A8K984 Structural maintenance of chromosomes protein, Homo sapiens

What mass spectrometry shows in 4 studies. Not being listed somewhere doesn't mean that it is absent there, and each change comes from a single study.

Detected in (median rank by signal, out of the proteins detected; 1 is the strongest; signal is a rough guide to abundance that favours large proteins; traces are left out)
T2 cells: #320 of 4700 (1 study)
hTERT-BJ-5ta fibroblasts: #1400 of 2300 (1 study)
gingival fibroblasts (Homo sapiens with Human alphaherpesvirus 1): #2700 of 5200 (1 study)
coronary artery smooth muscle cells: #2600 of 4000 (1 study)